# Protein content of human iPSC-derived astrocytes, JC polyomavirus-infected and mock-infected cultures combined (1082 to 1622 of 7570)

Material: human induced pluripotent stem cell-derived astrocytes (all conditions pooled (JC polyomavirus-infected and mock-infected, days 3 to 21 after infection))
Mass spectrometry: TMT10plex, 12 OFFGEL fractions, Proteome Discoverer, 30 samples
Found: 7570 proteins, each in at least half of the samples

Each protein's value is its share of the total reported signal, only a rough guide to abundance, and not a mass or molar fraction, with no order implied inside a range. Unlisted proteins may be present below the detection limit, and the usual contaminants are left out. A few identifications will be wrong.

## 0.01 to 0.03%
ATP-binding cassette sub-family D member 3 (ABCD3)
ATP-binding cassette sub-family F member 1 (ABCF1)
ATP-binding cassette sub-family F member 2 (ABCF2)
Complex I assembly factor ACAD9, mitochondrial (ACAD9)
Medium-chain specific acyl-CoA dehydrogenase, mitochondrial (ACADM)
Golgi resident protein GCP60 (ACBD3)
Acyl-coenzyme A thioesterase 9, mitochondrial (ACOT9)
Peroxisomal acyl-coenzyme A oxidase 1 (ACOX1)
Low molecular weight phosphotyrosine protein phosphatase (ACP1)
Lysosomal acid phosphatase (ACP2)
Disintegrin and metalloproteinase domain-containing protein 9 (ADAM9)
Adenosine kinase (ADK)
Proteasomal ubiquitin receptor ADRM1 (ADRM1)
Adenylosuccinate lyase (ADSL)
Mitochondrial inner membrane m-AAA protease component AFG3L2 (AFG3L2)
Alkyldihydroxyacetonephosphate synthase, peroxisomal (AGPS)
AH receptor-interacting protein (AIP)
A-kinase anchor protein 13 (AKAP13)
Aflatoxin B1 aldehyde reductase member 2 (AKR7A2)
Cytosolic 10-formyltetrahydrofolate dehydrogenase (ALDH1L1)
10-formyltetrahydrofolate dehydrogenase (ALDH1L2)
THO complex subunit 4 (ALYREF)
AMP deaminase 2 (AMPD2)
Rabankyrin-5 (ANKFY1)
Ankyrin repeat domain-containing protein 17 (ANKRD17)
Anoctamin-6 (ANO6)
Acidic leucine-rich nuclear phosphoprotein 32 family member B (ANP32B)
AP-2 complex subunit alpha-2 (AP2A2)
Apoptosis inhibitor 5 (API5)
Amyloid-beta precursor protein (APP)
ADP-ribosylation factor GTPase-activating protein 3 (ARFGAP3)
Brefeldin A-inhibited guanine nucleotide-exchange protein 1 (ARFGEF1)
Arginine and glutamate-rich protein 1 (ARGLU1)
Rho GTPase-activating protein 1 (ARHGAP1)
Rho GTPase-activating protein 17 (ARHGAP17)
Rho GTPase-activating protein 35 (ARHGAP35)
Rho guanine nucleotide exchange factor 7 (ARHGEF7)
ADP-ribosylation factor-like protein 6-interacting protein 1 (ARL6IP1)
PRA1 family protein 3 (ARL6IP5)
Actin-related protein 2/3 complex subunit 5 (ARPC5)
Ceramidase (ASAH1)
Activating signal cointegrator 1 complex subunit 3 (ASCC3)
Atlastin-1 (ATL1)
Endoplasmic reticulum transmembrane helix translocase (ATP13A1)
Sodium/potassium-transporting ATPase subunit beta-3 (ATP1B3)
V-type proton ATPase subunit C 1 (ATP6V1C1)
Barrier-to-autointegration factor (BANF1)
Apoptosis regulator BAX (BAX)
Tyrosine-protein kinase BAZ1B (BAZ1B)
Branched-chain-amino-acid aminotransferase, cytosolic (BCAT1)
Branched-chain-amino-acid aminotransferase (BCAT2)
Bcl-2-like protein 2 (BCL2L2)
Breakpoint cluster region protein (BCR)
Myc box-dependent-interacting protein 1 (BIN1)
Bleomycin hydrolase (BLMH)
Flavin reductase (NADPH) (BLVRB)
Bisphosphoglycerate mutase (BPGM)
Transcription factor BTF3 (BTF3)
Transcription factor BTF3 homolog 4 (BTF3L4)
Mitotic checkpoint protein BUB3 (BUB3)
eIF5-mimic protein 1 (BZW2)
Complement component 1 Q subcomponent-binding protein, mitochondrial (C1QBP)
Carbonic anhydrase 2 (CA2)
VWFA and cache domain-containing protein 1 (CACHD1)
Cell adhesion molecule 1 (CADM1)
Calpain small subunit 1 (CAPNS1)
Histone-arginine methyltransferase CARM1 (CARM1)
Caskin-2 (CASKIN2)
Carbonyl reductase [NADPH] 1 (CBR1)
Cystathionine beta-synthase-like protein (CBS)
Chromobox protein homolog 1 (CBX1)
Cell division cycle and apoptosis regulator protein 1 (CCAR1)
Coiled-coil domain-containing protein 124 (CCDC124)
Coiled-coil domain-containing protein 80 (CCDC80)
Girdin (CCDC88A)
CCN family member 1 (CCN1)
CD109 antigen (CD109)
Tetraspanin (CD151)
Tetraspanin (CD63)
HLA class II histocompatibility antigen gamma chain (CD74)
CD99 antigen (CD99)
Cell division cycle 5-like protein (CDC5L)
Centrosomal protein of 170 kDa (CEP170)
Charged multivesicular body protein 1b (CHMP1B)
Cysteine and histidine-rich domain-containing protein 1 (CHORDC1)
Clathrin interactor 1 (CLINT1)
Clusterin (CLU)
Collagen alpha-1(III) chain (COL3A1)
Collagen alpha-2(V) chain (COL5A2)
Coatomer subunit gamma-2 (COPG2)
COP9 signalosome complex subunit 3 (COPS3)
COP9 signalosome complex subunit 5 (COPS5)
COP9 signalosome complex subunit 6 (COPS6)
Coronin-7 (CORO7)
Cytochrome c oxidase subunit 5A, mitochondrial (COX5A)
Cytochrome c oxidase subunit 6C (COX6C)
Copine-3 (CPNE3)
Cleavage and polyadenylation specificity factor subunit 7 (CPSF7)
Carnitine O-palmitoyltransferase 2, mitochondrial (CPT2)
Carnitine O-acetyltransferase (CRAT)
Cartilage-associated protein (CRTAP)
Tyrosine-protein kinase CSK (CSK)
Cystatin-B (CSTB)
Cleavage stimulation factor subunit 3 (CSTF3)
CTP synthase 1 (CTPS1)
Dipeptidyl peptidase 1 (CTSC)
Cullin-1 (CUL1)
Cullin-2 (CUL2)
Cullin-5 (CUL5)
Acyl-CoA-binding protein (DBI)
Dynactin subunit 4 (DCTN4)
Putative hydrolase DDAH2 (DDAH2)
D-dopachrome decarboxylase (DDT)
Probable ATP-dependent RNA helicase DDX23 (DDX23)
ATP-dependent RNA helicase DDX42 (DDX42)
DEK oncogene (DNA binding), isoform CRA_b (DEK)
7-dehydrocholesterol reductase (DHCR7)
Dehydrogenase/reductase SDR family member 7 (DHRS7)
RNA helicase (DHX30)
Diablo IAP-binding mitochondrial protein (DIABLO)
Dihydrolipoyllysine-residue acetyltransferase component of pyruvate dehydrogenase complex, mitochondrial (DLAT)
Dihydrolipoyllysine-residue succinyltransferase component of 2-oxoglutarate dehydrogenase complex, mitochondrial (DLST)
DnaJ homolog subfamily A member 2 (DNAJA2)
DnaJ homolog subfamily C member 10 (DNAJC10)
DnaJ homolog subfamily C member 13 (DNAJC13)
DnaJ homolog subfamily C member 7 (DNAJC7)
Dedicator of cytokinesis protein 1 (DOCK1)
Dedicator of cytokinesis protein 5 (DOCK5)
Dihydropyrimidinase-related protein 4 (DPYSL4)
DUS4L-BCAP29 readthrough (DUS4L-BCAP29)
Delta(3,5)-Delta(2,4)-dienoyl-CoA isomerase, mitochondrial (ECH1)
Endothelial differentiation-related factor 1 (EDF1)
EGF-like repeat and discoidin I-like domain-containing protein 3 (EDIL3)
EF-hand domain-containing protein D2 (EFHD2)
Ephrin-B2 (EFNB2)
EH domain-containing protein 4 (EHD4)
Eukaryotic translation initiation factor 1A, Y-chromosomal (EIF1AY)
Eukaryotic translation initiation factor 2A (EIF2A)
Eukaryotic translation initiation factor 3 subunit D (EIF3D)
Eukaryotic translation initiation factor 3 subunit E (EIF3E)
Eukaryotic translation initiation factor 3 subunit F (EIF3F)
Eukaryotic translation initiation factor 3 subunit H (EIF3H)
Eukaryotic initiation factor 4A-II (EIF4A2)
ELAV-like protein 1 (ELAVL1)
Elongin-B (ELOB)
Emerin (EMD)
Echinoderm microtubule-associated protein-like 1 (EML1)
Echinoderm microtubule-associated protein-like 4 (EML4)
Alpha-endosulfine (ENSA)
Mammalian ependymin-related protein 1 (EPDR1)
Epidermal growth factor receptor substrate 15 (EPS15)
Epidermal growth factor receptor substrate 15-like 1 (EPS15L1)
Epidermal growth factor receptor kinase substrate 8 (EPS8)
Erbin (ERBIN)
ERO1-like protein alpha (ERO1A)
Exocyst complex component 4 (EXOC4)
Exocyst complex component 5 (EXOC5)
Exosome complex component 10 (EXOSC10)
ADP-ribosylation factor 3 (F5H423)
Acyl-CoA 6-desaturase (FADS2)
Oxaloacetate tautomerase FAHD2A, mitochondrial (FAHD2A)
Protein NOXP20 (FAM114A1)
Constitutive coactivator of PPAR-gamma-like protein 1 (FAM120A)
rRNA 2'-O-methyltransferase fibrillarin (FBL)
NADPH:adrenodoxin oxidoreductase, mitochondrial (FDXR)
Mitochondrial fission 1 protein (FIS1)
Peptidyl-prolyl cis-trans isomerase FKBP1A (FKBP1A)
Peptidyl-prolyl cis-trans isomerase FKBP5 (FKBP5)
Flotillin-1 (FLOT1)
Formin-binding protein 1 (FNBP1)
N-acetylgalactosaminyltransferase 7 (GALNT7)
GTPase-activating protein and VPS9 domain-containing protein 1 (GAPVD1)
Glycine amidinotransferase (GATM)
Lysosomal acid glucosylceramidase (GBA1)
Growth/differentiation factor 10 (GDF10)
Gem-associated protein 5 (GEMIN5)
GRB10-interacting GYF protein 2 (GIGYF2)
Glutaredoxin-3 (GLRX3)
GDP-mannose 4,6 dehydratase (GMDS)
Glia maturation factor beta (GMFB)
Guanine nucleotide-binding protein G(s) subunit alpha isoforms XLas (GNAS)
Golgin subfamily A member 3 (GOLGA3)
Golgin subfamily A member 4 (GOLGA4)
COP9 signalosome complex subunit 1 (GPS1)
Glutathione peroxidase (GPX4)
Growth factor receptor-bound protein 2 (GRB2)
Glyoxylate reductase/hydroxypyruvate reductase (GRHPR)
GrpE protein homolog 1, mitochondrial (GRPEL1)
DnaJ homolog subfamily C member 14 (H0YHG0)
Histone H2AX (H2AX)
40S ribosomal protein S17 (H3BNC9)
Very-long-chain (3R)-3-hydroxyacyl-CoA dehydratase 3 (HACD3)
HBS1-like protein (HBS1L)
Host cell factor 1 (HCFC1)
Histone deacetylase 2 (HDAC2)
Protein deacetylase HDAC6 (HDAC6)
Hepatoma-derived growth factor-related protein 3 (HDGFL3)
HEAT repeat-containing protein 5A (HEATR5A)
Beta-hexosaminidase subunit alpha (HEXA)
3-hydroxyisobutyryl-CoA hydrolase, mitochondrial (HIBCH)
HLA class I histocompatibility antigen, A alpha chain (HLA-A)
Signal peptide peptidase (HM13)
High mobility group protein B2 (HMGB2)
High mobility group protein B3 (HMGB3)
Heme oxygenase (biliverdin-producing) (HMOX2)
Protein Hook homolog 3 (HOOK3)
Very-long-chain 3-oxoacyl-CoA reductase (HSD17B12)
Hydroxysteroid dehydrogenase-like protein 2 (HSDL2)
Heat shock 70 kDa protein 4L (HSPA4L)
17S U2 SnRNP complex component HTATSF1 (HTATSF1)
Insulin-degrading enzyme (IDE)
Isopentenyl-diphosphate Delta-isomerase 1 (IDI1)
Gamma-interferon-inducible protein 16 (IFI16)
Insulin-like growth factor-binding protein 3 (IGFBP3)
Inositol monophosphatase 1 (IMPA1)
Inverted formin-2 (INF2)
Phosphatidylinositol 3,4,5-trisphosphate 5-phosphatase 2 (INPPL1)
Importin-4 (IPO4)
Immunity-related GTPase family Q protein (IRGQ)
IST1 homolog (IST1)
Integrin alpha-3 (ITGA3)
Integrin beta-4 (ITGB4)
Integrin beta-5 (ITGB5)
Inosine triphosphate pyrophosphatase (ITPA)
Jupiter microtubule associated homolog 2 (JPT2)
Kinesin-like protein KIF13B (KIF13B)
Kinesin-like protein KIF1B (KIF1B)
Kinesin heavy chain isoform 5C (KIF5C)
KIF-binding protein (KIFBP)
Importin subunit alpha-1 (KPNA2)
Importin subunit alpha-7 (KPNA6)
Kynurenine--oxoglutarate transaminase 3 (KYAT3)
Trans-3-hydroxy-L-proline dehydratase (L3HYPDH)
Laminin subunit alpha-1 (LAMA1)
Laminin subunit beta-2 (LAMB2)
LIM and senescent cell antigen-like-containing domain protein 1 (LIMS1)
Protein lin-7 homolog C (LIN7C)
Vesicular integral-membrane protein VIP36 (LMAN2)
LIM and cysteine-rich domains protein 1 (LMCD1)
Lipoma-preferred partner (LPP)
Leucine-rich repeat-containing protein 40 (LRRC40)
Leucine-rich repeat flightless-interacting protein 1 (LRRFIP1)
Lanosterol synthase (LSS)
Luc7-like protein 3 (LUC7L3)
Acyl-protein thioesterase 2 (LYPLA2)
Lysozyme C (LYZ)
Core histone macro-H2A.2 (MACROH2A2)
Melanoma-associated antigen D2 (MAGED2)
Dolichyl-diphosphooligosaccharide--protein glycosyltransferase subunit MAGT1 (MAGT1)
Lysosomal alpha-mannosidase (MAN2B1)
Microtubule-associated protein 1S (MAP1S)
Dual specificity mitogen-activated protein kinase kinase 2 (MAP2K2)
Mitogen-activated protein kinase kinase kinase kinase 4 (MAP4K4)
Cell surface glycoprotein MUC18 (MCAM)
NADP-dependent malic enzyme (ME1)
LRP chaperone MESD (MESD)
Transport and Golgi organization protein 1 homolog (MIA3)
[F-actin]-monooxygenase MICAL1 (MICAL1)
[F-actin]-monooxygenase MICAL3 (MICAL3)
Afadin (MLLT4)
Matrix metalloproteinase-14 (MMP14)
MMS19 nucleotide excision repair protein homolog (MMS19)
Methylmalonyl-CoA mutase, mitochondrial (MMUT)
MOB kinase activator 1B (MOB1B)
Mannosyl-oligosaccharide glucosidase (MOGS)
Protein MON2 homolog (MON2)
Multiple PDZ domain protein (MPDZ)
3-mercaptopyruvate sulfurtransferase (MPST)
DNA mismatch repair protein Msh2 (MSH2)
DNA mismatch repair protein Msh6 (MSH6)
RNA-binding protein Musashi homolog 1 (MSI1)
Cytochrome c oxidase subunit 2 (MT-CO2)
Metastasis-associated protein MTA2 (MTA2)
Mitochondrial carrier homolog 2 (MTCH2)
Protein LYRIC (MTDH)
Serine/threonine-protein kinase mTOR (MTOR)
Methionine synthase (MTR)
Exosome RNA helicase MTR4 (MTREX)
Myeloid-derived growth factor (MYDGF)
Unconventional myosin-Ie (MYO1E)
Unconventional myosin-6 (MYO6)
N-alpha-acetyltransferase 50 (NAA50)
Nicotinamide phosphoribosyltransferase (NAMPT)
N-acetylneuraminate-9-phosphate synthase (NANS)
Alpha-soluble NSF attachment protein (NAPA)
Gamma-soluble NSF attachment protein (NAPG)
Condensin complex subunit 1 (NCAPD2)
Nicastrin (NCSTN)
NADH dehydrogenase [ubiquinone] 1 alpha subcomplex subunit 10, mitochondrial (NDUFA10)
Complex I-B14 (NDUFA6)
NADH dehydrogenase [ubiquinone] flavoprotein 1, mitochondrial (NDUFV1)
Adaptin ear-binding coat-associated protein 2 (NECAP2)
160 kDa neurofilament protein (NEFM)
Serine/threonine-protein kinase Nek6 (NEK6)
Serine/threonine-protein kinase Nek9 (NEK9)
Merlin (NF2)
Na(+)/H(+) exchange regulatory cofactor NHE-RF1 (NHERF1)
NHL repeat-containing protein 2 (NHLRC2)
Protein Niban 1 (NIBAN1)
Neurolysin, mitochondrial (NLN)
Glycylpeptide N-tetradecanoyltransferase 1 (NMT1)
Nitric oxide-associated protein 1 (NOA1)
Nucleolar protein 58 (NOP58)
Epididymal secretory protein E1 (NPC2)
Nuclear protein localization protein 4 homolog (NPLOC4)
Neuroplastin (NPTN)
NSFL1 cofactor p47 (NSFL1C)
RNA cytosine C(5)-methyltransferase NSUN2 (NSUN2)
Cleavage and polyadenylation specificity factor subunit 5 (NUDT21)
Nuclear pore complex protein Nup133 (NUP133)
Nuclear pore complex protein Nup153 (NUP153)
Nuclear pore complex protein Nup214 (NUP214)
Nuclear pore complex protein Nup98-Nup96 (NUP98)
Nucleoredoxin (NXN)
OCIA domain-containing protein 1 (OCIAD1)
Protein O-GlcNAcase (OGA)
2-oxoglutarate dehydrogenase, mitochondrial (OGDH)
UDP-N-acetylglucosamine--peptide N-acetylglucosaminyltransferase 110 kDa subunit (OGT)
Dynamin-like GTPase OPA1, mitochondrial (OPA1)
Protein OS-9 (OS9)
Ubiquitin thioesterase (OTUB1)
Serine/threonine-protein kinase OSR1 (OXSR1)
Prolyl 3-hydroxylase 1 (P3H1)
Prolyl 4-hydroxylase subunit alpha-2 (P4HA2)
Platelet-activating factor acetylhydrolase IB subunit alpha1 (PAFAH1B3)
Polyadenylate-binding protein-interacting protein 1 (PAIP1)
Protein mono-ADP-ribosyltransferase PARP4 (PARP4)
Protein PBDC1 (PBDC1)
Pyruvate carboxylase, mitochondrial (PC)
Poly(rC)-binding protein 2 (PCBP2)
PEST proteolytic signal-containing nuclear protein (PCNP)
Prenylcysteine oxidase 1 (PCYOX1)
Choline-phosphate cytidylyltransferase A (PCYT1A)
Ethanolamine-phosphate cytidylyltransferase (PCYT2)
Protein RRP5 homolog (PDCD11)
Programmed cell death protein 5 (PDCD5)
Retrotransposon-derived protein PEG10 (PEG10)
Prefoldin subunit 1 (PFDN1)
Prefoldin subunit 5 (PFDN5)
Phosphopentomutase (PGM2)
Membrane-associated progesterone receptor component 2 (PGRMC2)
PHD finger protein 6 (PHF6)
Pleckstrin homology-like domain family B member 1 (PHLDB1)
Phosphatidylinositol 5-phosphate 4-kinase type-2 alpha (PIP4K2A)
Phosphatidylinositol transfer protein beta isoform (PITPNB)
Putative phospholipase B-like 2 (PLBD2)
Pleckstrin homology domain-containing family A member 5 (PLEKHA5)
Procollagen-lysine,2-oxoglutarate 5-dioxygenase 2 (PLOD2)
Multifunctional procollagen lysine hydroxylase and glycosyltransferase LH3 (PLOD3)
Phosphomannomutase (PMM2)
Mitochondrial-processing peptidase subunit alpha (PMPCA)
Phosphomevalonate kinase (PMVK)
Podocalyxin (PODXL)
DNA-directed RNA polymerase II subunit RPB1 (POLR2A)
DNA-directed RNA polymerase subunit beta (POLR2B)
Liprin-alpha-1 (PPFIA1)
Peptidyl-prolyl cis-trans isomerase D (PPID)
Peptidyl-prolyl cis-trans isomerase F, mitochondrial (PPIF)
Protein phosphatase methylesterase 1 (PPME1)
Protein phosphatase inhibitor 2 (PPP1R2)
Protein phosphatase 1 regulatory subunit 7 (PPP1R7)
Serine/threonine-protein phosphatase 2A 56 kDa regulatory subunit (PPP2R5D)
Serine/threonine-protein phosphatase 6 catalytic subunit (PPP6C)
Peroxiredoxin-4 (PRDX4)
Proteasome subunit beta type-3 (PSMB3)
Proteasome subunit beta type-5 (PSMB5)
26S proteasome non-ATPase regulatory subunit 10 (PSMD10)
26S proteasome non-ATPase regulatory subunit 4 (PSMD4)
26S proteasome non-ATPase regulatory subunit 5 (PSMD5)
Paraspeckle component 1 (PSPC1)
Prostaglandin F2 receptor negative regulator (PTGFRN)
Prostaglandin reductase 1 (PTGR1)
Focal adhesion kinase 1 (PTK2)
Tyrosine-protein phosphatase non-receptor type 1 (PTPN1)
Tyrosine-protein phosphatase non-receptor type 12 (PTPN12)
Tyrosine-protein phosphatase non-receptor type 23 (PTPN23)
Nicotinate-nucleotide pyrophosphorylase [carboxylating] (QPRT)
Ras-related protein Rab-18 (RAB18)
Rab3 GTPase-activating protein non-catalytic subunit (RAB3GAP2)
Rab GTPase-activating protein 1 (RABGAP1)
UV excision repair protein RAD23 homolog B (RAD23B)
mRNA export factor RAE1 (RAE1)
Ran GTPase-activating protein 1 (RANGAP1)
Retinoblastoma-associated protein (RB1)
RNA-binding protein 12 (RBM12)
Splicing factor 45 (RBM17)
RNA-binding protein 8A (RBM8A)
Protein RCC2 (RCC2)
Retinol dehydrogenase 11 (RDH11)
DNA polymerase zeta catalytic subunit (REV3L)
E3 ubiquitin-protein ligase RNF213 (RNF213)
Aminopeptidase B (RNPEP)
Roundabout homolog 1 (ROBO1)
Rho-associated protein kinase 1 (ROCK1)
Protein XRP2 (RP2)
60S ribosomal protein L29 (RPL29)
Large ribosomal subunit protein uL6 (RPL9)
40S ribosomal protein S15 (RPS15)
Small ribosomal subunit protein eS21 (RPS21)
40S ribosomal protein S24 (RPS24)
Small ribosomal subunit protein eS4, Y isoform 1 (RPS4Y1)
40S ribosomal protein S5 (RPS5)
Ribonucleoside-diphosphate reductase subunit M2 (RRM2)
Remodeling and spacing factor 1 (RSF1)
Ras suppressor protein 1 (RSU1)
RNA polymerase-associated protein RTF1 homolog (RTF1)
Reticulon-1 (RTN1)
Reticulon-3 (RTN3)
Protein RUFY3 (RUFY3)
Protein S100-A13 (S100A13)
Protein S100-A8 (S100A8)
Protein S100-A9 (S100A9)
Protein S100-B (S100B)
Histone deacetylase complex subunit SAP18 (SAP18)
Stearoyl-CoA desaturase (SCD)
Sec1 family domain-containing protein 1 (SCFD1)
Protein scribble homolog (SCRIB)
45 kDa calcium-binding protein (SDF4)
Succinate dehydrogenase [ubiquinone] iron-sulfur subunit, mitochondrial (SDHB)
Signal peptidase complex catalytic subunit SEC11 (SEC11A)
GATOR complex protein SEC13 (SEC13)
SEC14-like protein 2 (SEC14L2)
Protein transport protein Sec16A (SEC16A)
Protein transport protein Sec24D (SEC24D)
Splicing factor 3A subunit 2 (SF3A2)
Splicing factor 3A subunit 3 (SF3A3)
Sideroflexin-3 (SFXN3)
Small glutamine-rich tetratricopeptide repeat-containing protein alpha (SGTA)
Adapter SH3BGRL (SH3BGRL)
SH3 domain-binding glutamic acid-rich-like protein 3 (SH3BGRL3)
Endophilin-B1 (SH3GLB1)
Shootin-1 (SHTN1)
Signal-induced proliferation-associated 1-like protein 1 (SIPA1L1)
Superkiller complex protein 2 (SKIC2)
Solute carrier family 12 member 2 (SLC12A2)
Monocarboxylate transporter 1 (SLC16A1)
Electrogenic aspartate/glutamate antiporter SLC25A13, mitochondrial (SLC25A13)
ADP/ATP translocase 3 (SLC25A6)
Probable global transcription activator SNF2L1 (SMARCA1)
SWI/SNF-related matrix-associated actin-dependent regulator of chromatin subfamily A member 4 (SMARCA4)
SWI/SNF-related matrix-associated actin-dependent regulator of chromatin subfamily A member 5 (SMARCA5)
U2 small nuclear ribonucleoprotein A' (SNRPA1)
Small nuclear ribonucleoprotein Sm D1 (SNRPD1)
Small nuclear ribonucleoprotein-associated protein N (SNRPN)
Ribonucloprotein (SNU13)
Sorting nexin-18 (SNX18)
Sorting nexin-27 (SNX27)
Sorting nexin-3 (SNX3)
Cytospin-B (SPECC1)
Cytospin-A (SPECC1L)
SLIT-ROBO Rho GTPase-activating protein 2 (SRGAP2)
SLIT-ROBO Rho GTPase-activating protein 3 (SRGAP3)
Spermidine synthase (SRM)
Signal recognition particle subunit SRP54 (SRP54)
Signal recognition particle receptor subunit beta (SRPRB)
Serine/arginine repetitive matrix protein 1 (SRRM1)
Serine/arginine repetitive matrix protein 2 (SRRM2)
Serine/arginine-rich splicing factor 5 (SRSF5)
Signal transducing adapter molecule 1 (STAM)
Double-stranded RNA-binding protein Staufen homolog 1 (STAU1)
Stromal interaction molecule 1 (STIM1)
Serine/threonine-protein kinase 10 (STK10)
Serine/threonine-protein kinase 24 (STK24)
STE20/SPS1-related proline-alanine-rich protein kinase (STK39)
Stomatin-like protein 2, mitochondrial (STOML2)
E3 ubiquitin-protein ligase CHIP (STUB1)
Syntaxin-binding protein 3 (STXBP3)
Succinate--CoA ligase (SUCLA2)
Succinate--CoA ligase [ADP/GDP-forming] subunit alpha, mitochondrial (SUCLG1)
Succinate--CoA ligase [GDP-forming] subunit beta, mitochondrial (SUCLG2)
SURP and G-patch domain-containing protein 2 (SUGP2)
SUN domain-containing protein 1 (SUN1)
Transforming acidic coiled-coil-containing protein 1 (TACC1)
Serine/threonine-protein kinase TAO1 (TAOK1)
TAR DNA-binding protein 43 (TARDBP)
TBC1 domain family member 15 (TBC1D15)
Tubulin-specific chaperone D (TBCD)
Tubulin-specific chaperone E (TBCE)
Transducin beta-like protein 2 (TBL2)
Transcription elongation factor A protein 1 (TCEA1)
Transcription elongation regulator 1 (TCERG1)
Teneurin-2 (TENM2)
Transcription factor A, mitochondrial (TFAM)
Protein TFG (TFG)
Thrombospondin-1 (THBS1)
THO complex subunit 2 (THOC2)
Thimet oligopeptidase (THOP1)
Thymocyte nuclear protein 1 (THYN1)
Mitochondrial import inner membrane translocase subunit TIM44 (TIMM44)
TIP41-like protein (TIPRL)
Transmembrane 9 superfamily member 2 (TM9SF2)
Transmembrane emp24 domain-containing protein 9 (TMED9)
Lamina-associated polypeptide 2, isoform alpha (TMPO)
Protein O-mannosyl-transferase TMTC3 (TMTC3)
Tensin-3 (TNS3)
Mitochondrial import receptor subunit TOM34 (TOMM34)
DNA topoisomerase 2-alpha (TOP2A)
Torsin-1A-interacting protein 1 (TOR1AIP1)
Quinone oxidoreductase PIG3 (TP53I3)
Tripeptidyl-peptidase 1 (TPP1)
Heat shock protein 75 kDa, mitochondrial (TRAP1)
Triple functional domain protein (TRIO)
E3 ubiquitin-protein ligase TRIP12 (TRIP12)
Tumor susceptibility gene 101 protein (TSG101)
Translin (TSN)
Tetraspanin-3 (TSPAN3)
Titin (TTN)
Protein tweety homolog 3 (TTYH3)
Alpha-taxilin (TXLNA)
Thioredoxin domain-containing protein 12 (TXNDC12)
Splicing factor U2AF 35 kDa subunit (U2AF1)
U2 snRNP-associated SURP motif-containing protein (U2SURP)
UDP-N-acetylhexosamine pyrophosphorylase (UAP1)
NEDD8-activating enzyme E1 catalytic subunit (UBA3)
NEDD8-conjugating enzyme Ubc12 (UBE2M)
Ubiquitin-conjugating enzyme E2 variant 2 (UBE2V2)
Ubiquitin domain-containing protein UBFD1 (UBFD1)
Ubiquitin-like domain-containing CTD phosphatase 1 (UBLCP1)
Protein unc-45 homolog A (UNC45A)
Cytochrome b-c1 complex subunit Rieske, mitochondrial (UQCRFS1)
Ubiquitin carboxyl-terminal hydrolase 11 (USP11)
Ubiquitin carboxyl-terminal hydrolase 47 (USP47)
Ubiquitin carboxyl-terminal hydrolase 7 (USP7)
Ubiquitin carboxyl-terminal hydrolase 8 (USP8)
Vasodilator-stimulated phosphoprotein (VASP)
Intermembrane lipid transfer protein VPS13C (VPS13C)
Vacuolar protein sorting-associated protein 26A (VPS26A)
Vacuolar protein sorting-associated protein 26B (VPS26B)
Vacuolar protein sorting-associated protein 29 (VPS29)
Chromosome 6 open reading frame 55, isoform CRA_b (VTA1)
Tryptophan--tRNA ligase, cytoplasmic (WARS1)
WASH complex subunit 2C (WASHC2C)
WASH complex subunit 5 (WASHC5)
Exportin-5 (XPO5)
Exportin-7 (XPO7)
Exportin-T (XPOT)
Synaptobrevin homolog YKT6 (YKT6)
YLP motif-containing protein 1 (YLPM1)
Zinc finger CCCH-type antiviral protein 1 (ZC3HAV1)
CAAX prenyl protease 1 homolog (ZMPSTE24)
Zinc finger protein 638 (ZNF638)